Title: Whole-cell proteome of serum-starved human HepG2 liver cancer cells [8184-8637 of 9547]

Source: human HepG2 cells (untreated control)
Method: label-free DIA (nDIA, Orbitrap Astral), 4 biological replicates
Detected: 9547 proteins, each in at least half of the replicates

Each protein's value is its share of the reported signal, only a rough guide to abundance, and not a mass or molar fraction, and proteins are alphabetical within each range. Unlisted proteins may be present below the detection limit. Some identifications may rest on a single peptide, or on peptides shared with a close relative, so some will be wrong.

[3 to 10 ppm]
ACOT11 – Acyl-coenzyme A thioesterase 11
ACVR2A – Activin receptor type-2A
ANKRD50 – Ankyrin repeat domain-containing protein 50
ARFGEF3 – Brefeldin A-inhibited guanine nucleotide-exchange protein 3
ARG1 – Arginase-1
ARHGAP11A – Rho GTPase-activating protein 11A
ATF6B – Cyclic AMP-dependent transcription factor ATF-6 beta
ATXN1L – Ataxin-1-like
AXIN1 – Axin-1
BHMT2 – S-methylmethionine--homocysteine S-methyltransferase BHMT2
BNIP3L – BCL2/adenovirus E1B 19 kDa protein-interacting protein 3-like
C2orf76 – UPF0538 protein C2orf76
CACFD1 – Calcium channel flower homolog
CALCOCO1 – Calcium-binding and coiled-coil domain-containing protein 1
CCDC92 – Coiled-coil domain-containing protein 92
CCNQ – Cyclin-Q
CD14 – Monocyte differentiation antigen CD14
CEBPD – CCAAT/enhancer-binding protein delta
CEBPZOS – Protein CEBPZOS
CEP128 – Centrosomal protein of 128 kDa
CERS5 – Ceramide synthase 5
CHN1 – N-chimaerin
COL4A1 – Collagen alpha-1(IV) chain
CRY2 – Cryptochrome-2
CTDSPL – CTD small phosphatase-like protein
CYP4F2 – Cytochrome P450 4F2
DCHS1 – Protocadherin-16
DGKZ – Diacylglycerol kinase zeta
DIXDC1 – Dixin
DLG3 – Disks large homolog 3
E2F8 – Transcription factor E2F8
EFNB1 – Ephrin-B1
EMC9 – ER membrane protein complex subunit 9
ESCO1 – N-acetyltransferase ESCO1
F11 – Coagulation factor XI
FADS3 – Fatty acid desaturase 3
FAM135A – Protein FAM135A
FAM204A – Protein FAM204A
FANCF – Fanconi anemia group F protein
FANCL – E3 ubiquitin-protein ligase FANCL
FBXO25 – F-box only protein 25
FBXO46 – F-box only protein 46
FBXW4 – F-box/WD repeat-containing protein 4
FIRRM – FIGNL1-interacting regulator of recombination and mitosis
FIZ1 – Flt3-interacting zinc finger protein 1
FNIP2 – Folliculin-interacting protein 2
GATA4 – Transcription factor GATA-4
GCNT3 – Beta-1,3-galactosyl-O-glycosyl-glycoprotein beta-1,6-N-acetylglucosaminyltransferase 3
GDF9 – Growth/differentiation factor 9
GGACT – Gamma-glutamylaminecyclotransferase
GINM1 – Glycoprotein integral membrane protein 1
HACD1 – Very-long-chain (3R)-3-hydroxyacyl-CoA dehydratase 1
HACE1 – E3 ubiquitin-protein ligase HACE1
HLA-E – HLA class I histocompatibility antigen, alpha chain E
HSPBAP1 – HSPB1-associated protein 1
ICE1 – Little elongation complex subunit 1
IFFO1 – Non-homologous end joining factor IFFO1
IFT80 – Intraflagellar transport protein 80 homolog
IGF2 – Insulin-like growth factor 2
ITFG2 – KICSTOR complex protein ITFG2
KCTD3 – BTB/POZ domain-containing protein KCTD3
KIAA0753 – Protein moonraker
KIAA1586 – E3 SUMO-protein ligase KIAA1586
KLHDC3 – Kelch domain-containing protein 3
KLHL12 – Kelch-like protein 12
KRT17 – Keratin, type I cytoskeletal 17
LATS2 – Serine/threonine-protein kinase LATS2
LGALS7 – Galectin-7
LIFR – Leukemia inhibitory factor receptor
LIN52 – Protein lin-52 homolog
LIPT2 – Octanoyl-[acyl-carrier-protein]:protein N-octanoyltransferase LIPT2, mitochondrial
LRP8 – Low-density lipoprotein receptor-related protein 8
LSM11 – U7 snRNA-associated Sm-like protein LSm11
MCTS2 – Malignant T-cell-amplified sequence 2
MED21 – Mediator of RNA polymerase II transcription subunit 21
MEX3A – RNA-binding protein MEX3A
MEX3B – RNA-binding protein MEX3B
MIIP – Migration and invasion-inhibitory protein
NAGS – N-acetylglutamate synthase, mitochondrial
NAPB – Beta-soluble NSF attachment protein
NECTIN1 – Nectin-1
NEK4 – Serine/threonine-protein kinase Nek4
NEURL4 – Neuralized-like protein 4
NOTCH1 – Neurogenic locus notch homolog protein 1
PEAK1 – Inactive tyrosine-protein kinase PEAK1
PEMT – Phosphatidylethanolamine N-methyltransferase
PHF13 – PHD finger protein 13
PHF21A – PHD finger protein 21A
PIAS3 – E3 SUMO-protein ligase PIAS3
PIK3AP1 – Phosphoinositide 3-kinase adapter protein 1
PIM1 – Serine/threonine-protein kinase pim-1
PLTP – Phospholipid transfer protein
R3HCC1L – Coiled-coil domain-containing protein R3HCC1L
RAD51B – DNA repair protein RAD51 homolog 2
RECQL4 – ATP-dependent DNA helicase Q4
RGS12 – Regulator of G-protein signaling 12
RLIG1 – RNA ligase 1
SEMA4B – Semaphorin-4B
SENP5 – Sentrin-specific protease 5
SERPINA4 – Kallistatin
SESN1 – Sestrin-1
SGO1 – Shugoshin 1
SLC25A26 – Mitochondrial S-adenosylmethionine carrier protein
SLC38A9 – Neutral amino acid transporter 9
SLC9A6 – Sodium/hydrogen exchanger 6
SLC9A7 – Sodium/hydrogen exchanger 7
SNAPC1 – snRNA-activating protein complex subunit 1
SNRNP25 – U11/U12 small nuclear ribonucleoprotein 25 kDa protein
SPICE1 – Spindle and centriole-associated protein 1
SSX2IP – Afadin- and alpha-actinin-binding protein
STARD4 – StAR-related lipid transfer protein 4
SUCO – SUN domain-containing ossification factor
SYN3 – Synapsin-3
TADA2A – Transcriptional adapter 2-alpha
TBC1D12 – TBC1 domain family member 12
TFAP4 – Transcription factor AP-4
TIPIN – TIMELESS-interacting protein
TMEM143 – Transmembrane protein 143
TMEM267 – Transmembrane protein 267
TMEM53 – Transmembrane protein 53
TMEM98 – Transmembrane protein 98
TNFAIP8 – Tumor necrosis factor alpha-induced protein 8
TOPORS – E3 ubiquitin-protein ligase Topors
TRAFD1 – TRAF-type zinc finger domain-containing protein 1
UBL3 – Ubiquitin-like protein 3
UBN1 – Ubinuclein-1
UBOX5 – RING finger protein 37
USP38 – Ubiquitin carboxyl-terminal hydrolase 38
WASH6P – WAS protein family homolog 6
WDR24 – GATOR2 complex protein WDR24
WDR62 – WD repeat-containing protein 62
ZBTB1 – Zinc finger and BTB domain-containing protein 1
ZDHHC12 – Palmitoyltransferase ZDHHC12
ZFAND2A – AN1-type zinc finger protein 2A
ZFPM1 – Zinc finger protein ZFPM1
ZNF3 – Zinc finger protein 3
ZNF597 – Zinc finger protein 597
ZNF646 – Zinc finger protein 646
ZNF655 – Zinc finger protein 655
ZNF691 – Zinc finger protein 691
ZNF70 – Zinc finger protein 70
ZNF823 – Zinc finger protein 823
ZNHIT1 – Zinc finger HIT domain-containing protein 1
ZSCAN26 – Zinc finger and SCAN domain-containing protein 26
ZSCAN4 – Zinc finger and SCAN domain-containing protein 4

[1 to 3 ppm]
ABHD14A – Protein ABHD14A
ABHD18 – Protein ABHD18
ABLIM3 – Actin-binding LIM protein 3
ACAP3 – Arf-GAP with coiled-coil, ANK repeat and PH domain-containing protein 3
ACP5 – Tartrate-resistant acid phosphatase type 5
ACY3 – N-acyl-aromatic-L-amino acid amidohydrolase (carboxylate-forming)
ANGPTL4 – Angiopoietin-related protein 4
AOC3 – Amine oxidase [copper-containing] 3
APBA3 – Amyloid-beta A4 precursor protein-binding family A member 3
APPBP2 – Amyloid protein-binding protein 2
AREL1 – Apoptosis-resistant E3 ubiquitin protein ligase 1
ARL13B – ADP-ribosylation factor-like protein 13B
ARV1 – Protein ARV1
ASPDH – Aspartate dehydrogenase domain-containing protein
ASPHD1 – Aspartate beta-hydroxylase domain-containing protein 1
ATF3 – Cyclic AMP-dependent transcription factor ATF-3
ATG4A – Cysteine protease ATG4A
ATL1 – Atlastin-1
ATXN7 – Ataxin-7
BAAT – Bile acid-CoA:amino acid N-acyltransferase
BBS2 – BBSome complex member BBS2
BBS5 – BBSome complex member BBS5
BCL6 – B-cell lymphoma 6 protein
BICRA – BRD4-interacting chromatin-remodeling complex-associated protein
BLZF1 – Golgin-45
BMP1 – Bone morphogenetic protein 1
BRF2 – Transcription factor IIIB 50 kDa subunit
C16orf87 – UPF0547 protein C16orf87
C16orf89 – UPF0764 protein C16orf89
CAPS – Calcyphosin
CCDC82 – Coiled-coil domain-containing protein 82
CD164 – Sialomucin core protein 24
CDCA2 – Cell division cycle-associated protein 2
CDK19 – Cyclin-dependent kinase 19
CENATAC – Centrosomal AT-AC splicing factor
CENPP – Centromere protein P
CEP152 – Centrosomal protein of 152 kDa
CFAP97 – Cilia- and flagella-associated protein 97
CHADL – Chondroadherin-like protein
CHST12 – Carbohydrate sulfotransferase 12
CHST3 – Carbohydrate sulfotransferase 3
CILK1 – Serine/threonine-protein kinase ICK
CLOCK – Circadian locomoter output cycles protein kaput
CNNM1 – Metal transporter CNNM1
CNST – Consortin
CNTROB – Centrobin
COX10 – Protoheme IX farnesyltransferase, mitochondrial
CPN2 – Carboxypeptidase N subunit 2
CRACR2B – EF-hand calcium-binding domain-containing protein 4A
CREB3L2 – Cyclic AMP-responsive element-binding protein 3-like protein 2
CSF1 – Macrophage colony-stimulating factor 1
CUEDC2 – CUE domain-containing protein 2
CYREN – Cell cycle regulator of non-homologous end joining
DALRD3 – DALR anticodon-binding domain-containing protein 3
DGCR2 – Integral membrane protein DGCR2/IDD
DNAJC14 – DnaJ homolog subfamily C member 14
DNAJC22 – DnaJ homolog subfamily C member 22
DNLZ – DNL-type zinc finger protein
DNM1 – Dynamin-1
DTL – Denticleless protein homolog
DTX2 – Probable E3 ubiquitin-protein ligase DTX2
DYNC2I1 – Cytoplasmic dynein 2 intermediate chain 1
DYRK2 – Dual specificity tyrosine-phosphorylation-regulated kinase 2
ECHDC2 – Enoyl-CoA hydratase domain-containing protein 2, mitochondrial
EFCAB2 – Dynein regulatory complex protein 8
ENTPD7 – Ectonucleoside triphosphate diphosphohydrolase 7
ENTR1 – Endosome-associated-trafficking regulator 1
ESAM – Endothelial cell-selective adhesion molecule
ETV3 – ETS translocation variant 3
EVA1B – Protein eva-1 homolog B
EVC2 – Limbin
FAAP100 – Fanconi anemia core complex-associated protein 100
FAHD2B – Oxaloacetate tautomerase FAHD2B, mitochondrial
FAM118A – Protein FAM118A
FAM200C – Protein FAM200C
FASTK – Fas-activated serine/threonine kinase
FBXW2 – F-box/WD repeat-containing protein 2
FEM1C – Protein fem-1 homolog C
FGFRL1 – Fibroblast growth factor receptor-like 1
FICD – Protein adenylyltransferase FICD
FIGN – Fidgetin
FRMD3 – FERM domain-containing protein 3
FRS2 – Fibroblast growth factor receptor substrate 2
FUNDC1 – FUN14 domain-containing protein 1
FURIN – Furin
FZD5 – Frizzled-5
GATA6 – Transcription factor GATA-6
GCH1 – GTP cyclohydrolase 1
GGNBP2 – Gametogenetin-binding protein 2
GLIPR2 – Golgi-associated plant pathogenesis-related protein 1
GLMP – Glycosylated lysosomal membrane protein
GMIP – GEM-interacting protein
GNB5 – Guanine nucleotide-binding protein subunit beta-5
GORAB – RAB6-interacting golgin
GPBP1 – Vasculin
GRK5 – G protein-coupled receptor kinase 5
GSTA4 – Glutathione S-transferase A4
H1-6 – Histone H1t
HASPIN – Serine/threonine-protein kinase haspin
HDAC10 – Polyamine deacetylase HDAC10
HDAC11 – Histone deacetylase 11
HELB – DNA helicase B
HNF1B – Hepatocyte nuclear factor 1-beta
HOGA1 – 4-hydroxy-2-oxoglutarate aldolase, mitochondrial
HPR – Haptoglobin-related protein
HS3ST3B1 – Heparan sulfate glucosamine 3-O-sulfotransferase 3B1
HSF2 – Heat shock factor protein 2
HYAL2 – Hyaluronidase-2
HYKK – Hydroxylysine kinase
ICAM2 – Intercellular adhesion molecule 2
IFT81 – Intraflagellar transport protein 81 homolog
IGLON5 – IgLON family member 5
IMMP1L – Mitochondrial inner membrane protease subunit 1
IRAK2 – Interleukin-1 receptor-associated kinase-like 2
ISL2 – Insulin gene enhancer protein ISL-2
ITGB1BP1 – Integrin beta-1-binding protein 1
JOSD1 – Josephin-1
JUNB – Transcription factor JunB
KAT6B – Histone acetyltransferase KAT6B
KCTD1 – BTB/POZ domain-containing protein KCTD1
KCTD21 – BTB/POZ domain-containing protein KCTD21
KLHL26 – Kelch-like protein 26
KNL1 – Outer kinetochore KNL1 complex subunit KNL1
KPTN – KICSTOR complex protein kaptin
KRT9 – Keratin, type I cytoskeletal 9
LARGE2 – Xylosyl- and glucuronyltransferase LARGE2
LHFPL2 – LHFPL tetraspan subfamily member 2 protein
LIMK1 – LIM domain kinase 1
LIX1L – LIX1-like protein
LRATD2 – Protein LRATD2
LRMDA – Leucine-rich melanocyte differentiation-associated protein
LRR1 – Leucine-rich repeat protein 1
MANEAL – Glycoprotein endo-alpha-1,2-mannosidase-like protein
MAP2K5 – Dual specificity mitogen-activated protein kinase kinase 5
MASP1 – Mannan-binding lectin serine protease 1
MAST1 – Microtubule-associated serine/threonine-protein kinase 1
MCM9 – DNA helicase MCM9
MEX3C – RNA-binding E3 ubiquitin-protein ligase MEX3C
MFSD8 – Major facilitator superfamily domain-containing protein 8
MLXIP – MLX-interacting protein
MNT – Max-binding protein MNT
MON1A – Vacuolar fusion protein MON1 homolog A
MOSPD1 – Motile sperm domain-containing protein 1
MTRFR – Mitochondrial translation release factor in rescue
MUS81 – Structure-specific endonuclease subunit MUS81
MYC – Myc proto-oncogene protein
MYCN – N-myc proto-oncogene protein
MYO15B – Unconventional myosin-XVB
MYO18B – Unconventional myosin-XVIIIb
NAALAD2 – N-acetylated-alpha-linked acidic dipeptidase 2
NAALADL1 – Aminopeptidase NAALADL1
NFIL3 – Nuclear factor interleukin-3-regulated protein
NFKBIL1 – NF-kappa-B inhibitor-like protein 1
NPAT – Protein NPAT
NPTXR – Neuronal pentraxin receptor
NR1H4 – Bile acid receptor
OBI1 – ORC ubiquitin ligase 1
ODF2 – Outer dense fiber protein 2
ORAI1 – Calcium release-activated calcium channel protein 1
OTUD5 – OTU domain-containing protein 5
PAGR1 – PAXIP1-associated glutamate-rich protein 1
PAQR8 – Membrane progestin receptor beta
PCDHGA11 – Protocadherin gamma-A11
PCGF5 – Polycomb group RING finger protein 5
PDE8B – High affinity cAMP-specific and IBMX-insensitive 3',5'-cyclic phosphodiesterase 8B
PDP2 – [Pyruvate dehydrogenase [acetyl-transferring]]-phosphatase 2, mitochondrial
PIGA – Phosphatidylinositol N-acetylglucosaminyltransferase subunit A
PIGB – GPI alpha-1,2-mannosyltransferase 3
PIGM – GPI alpha-1,4-mannosyltransferase I, catalytic subunit
PITPNM2 – Membrane-associated phosphatidylinositol transfer protein 2
PKDCC – Extracellular tyrosine-protein kinase PKDCC
PKNOX2 – Homeobox protein PKNOX2
PLEKHA8 – Pleckstrin homology domain-containing family A member 8
PLEKHB2 – Pleckstrin homology domain-containing family B member 2
PLEKHH3 – Pleckstrin homology domain-containing family H member 3
PLPP5 – Phospholipid phosphatase 5
POC5 – Centrosomal protein POC5
POSTN – Periostin
POTEI – POTE ankyrin domain family member I
PPARGC1B – Peroxisome proliferator-activated receptor gamma coactivator 1-beta
PPM1D – Protein phosphatase 1D
PPP2R3A – Serine/threonine-protein phosphatase 2A regulatory subunit B'' subunit alpha
PRDM15 – PR domain zinc finger protein 15
PRMT2 – Protein arginine N-methyltransferase 2
PRR3 – Proline-rich protein 3
PSENEN – Gamma-secretase subunit PEN-2
PTPN14 – Tyrosine-protein phosphatase non-receptor type 14
PWP2 – Periodic tryptophan protein 2 homolog
RASL12 – Ras-like protein family member 12
REEP2 – Receptor expression-enhancing protein 2
RFFL – E3 ubiquitin-protein ligase rififylin
RGPD5 – RANBP2-like and GRIP domain-containing protein 5/6
RHOBTB3 – Rho-related BTB domain-containing protein 3
RNF121 – E3 ubiquitin ligase RNF121
RNF128 – E3 ubiquitin-protein ligase RNF128
RNF139 – E3 ubiquitin-protein ligase RNF139
RNF146 – E3 ubiquitin-protein ligase RNF146
RNF187 – E3 ubiquitin-protein ligase RNF187
RNF216 – E3 ubiquitin-protein ligase RNF216
RNF34 – E3 ubiquitin-protein ligase RNF34
RNF7 – RING-box protein 2
ROGDI – Protein rogdi homolog
RPS6KA5 – Ribosomal protein S6 kinase alpha-5
RTEL1 – Regulator of telomere elongation helicase 1
RUNDC1 – RUN domain-containing protein 1
RWDD2B – RWD domain-containing protein 2B
RXYLT1 – Ribitol-5-phosphate xylosyltransferase 1
SAMD8 – Sphingomyelin synthase-related protein 1
SAPCD2 – Suppressor APC domain-containing protein 2
SARAF – Store-operated calcium entry-associated regulatory factor
SCAI – Protein SCAI
SCAND1 – SCAN domain-containing protein 1
SCNM1 – Sodium channel modifier 1
SDHAF1 – Succinate dehydrogenase assembly factor 1, mitochondrial
SEMA7A – Semaphorin-7A
SENP6 – Sentrin-specific protease 6
SGK3 – Serine/threonine-protein kinase Sgk3
SH2B3 – SH2B adapter protein 3
SH3BP5L – SH3 domain-binding protein 5-like
SIAH1 – E3 ubiquitin-protein ligase SIAH1
SIK2 – Serine/threonine-protein kinase SIK2
SKA1 – SKA complex subunit 1
SKA2 – Spindle and kinetochore-associated protein 2
SLC10A7 – Sodium/bile acid cotransporter 7
SLC16A6 – Monocarboxylate transporter 7
SLC17A9 – Voltage-gated purine nucleotide uniporter SLC17A9
SLC22A23 – Solute carrier family 22 member 23
SLC2A12 – Solute carrier family 2, facilitated glucose transporter member 12
SLC2A6 – Solute carrier family 2, facilitated glucose transporter member 6
SLC35A1 – CMP-sialic acid transporter
SLC35C2 – Solute carrier family 35 member C2
SLC49A4 – Solute carrier family 49 member 4
SMPD2 – Sphingomyelin phosphodiesterase 2
SNRNP35 – U11/U12 small nuclear ribonucleoprotein 35 kDa protein
SOX6 – Transcription factor SOX-6
SPINDOC – Spindlin interactor and repressor of chromatin-binding protein
SPOCK2 – Testican-2
SPRED1 – Sprouty-related, EVH1 domain-containing protein 1
SPRTN – DNA-dependent metalloprotease SPRTN
SREK1IP1 – Protein SREK1IP1
SRF – Serum response factor
SRSF8 – Serine/arginine-rich splicing factor 8
ST3GAL4 – CMP-N-acetylneuraminate-beta-galactosamide-alpha-2,3-sialyltransferase 4
ST3GAL6 – Type 2 lactosamine alpha-2,3-sialyltransferase
ST6GALNAC6 – Alpha-N-acetylgalactosaminide alpha-2,6-sialyltransferase 6
STARD3 – StAR-related lipid transfer protein 3
STK16 – Serine/threonine-protein kinase 16
STRADB – STE20-related kinase adapter protein beta
SUMO3 – Small ubiquitin-related modifier 3
SUPT3H – Transcription initiation protein SPT3 homolog
SYBU – Syntabulin
TAF11 – Transcription initiation factor TFIID subunit 11
TAFAZZIN – Tafazzin
TCEANC2 – Transcription elongation factor A N-terminal and central domain-containing protein 2
TGFB1I1 – Transforming growth factor beta-1-induced transcript 1 protein
TMEM106A – Transmembrane protein 106A
TMEM184C – Transmembrane protein 184C
TMEM242 – Transmembrane protein 242
TMEM248 – Transmembrane protein 248
TMEM59L – Transmembrane protein 59-like
TNFAIP8L1 – Tumor necrosis factor alpha-induced protein 8-like protein 1
TNFRSF12A – Tumor necrosis factor receptor superfamily member 12A
TNK1 – Non-receptor tyrosine-protein kinase TNK1
TRAF3IP1 – TRAF3-interacting protein 1
TSC22D2 – TSC22 domain family protein 2
TSNARE1 – t-SNARE domain-containing protein 1
TUFT1 – Tuftelin
UBALD1 – UBA-like domain-containing protein 1
UBXN2B – UBX domain-containing protein 2B
ULK1 – Serine/threonine-protein kinase ULK1
UNC119 – Protein unc-119 homolog A
USP1 – Ubiquitin carboxyl-terminal hydrolase 1
USP18 – Ubl carboxyl-terminal hydrolase 18
USP27X – Ubiquitin carboxyl-terminal hydrolase 27
USP37 – Ubiquitin carboxyl-terminal hydrolase 37
USP54 – Ubiquitin carboxyl-terminal hydrolase 54
VAMP4 – Vesicle-associated membrane protein 4
WDR83OS – PAT complex subunit Asterix
WTIP – Wilms tumor protein 1-interacting protein
YAE1 – Protein YAE1 homolog
YDJC – Carbohydrate deacetylase
ZBTB32 – Zinc finger and BTB domain-containing protein 32
ZBTB7B – Zinc finger and BTB domain-containing protein 7B
ZC3H3 – Zinc finger CCCH domain-containing protein 3
ZC4H2 – Zinc finger C4H2 domain-containing protein
ZDHHC18 – Palmitoyltransferase ZDHHC18
ZDHHC7 – Palmitoyltransferase ZDHHC7
ZFAND5 – AN1-type zinc finger protein 5
ZFP64 – Zinc finger protein 64
ZHX1 – Zinc fingers and homeoboxes protein 1
ZMAT5 – Zinc finger matrin-type protein 5
ZNF12 – Zinc finger protein 12
ZNF131 – Zinc finger protein 131
ZNF14 – Zinc finger protein 14
ZNF174 – Zinc finger protein 174
ZNF184 – Zinc finger protein 184
ZNF260 – Zinc finger protein 260
ZNF276 – Zinc finger protein 276
ZNF407 – Zinc finger protein 407
ZNF507 – Zinc finger protein 507
ZNF524 – Zinc finger protein 524
ZNF566 – Zinc finger protein 566
ZNF573 – Zinc finger protein 573
ZNF623 – Zinc finger protein 623
ZNF625 – Zinc finger protein 625
ZNF703 – Zinc finger protein 703
ZNF771 – Zinc finger protein 771
ZRSR2 – U2 small nuclear ribonucleoprotein auxiliary factor 35 kDa subunit-related protein 2
ZSWIM3 – Zinc finger SWIM domain-containing protein 3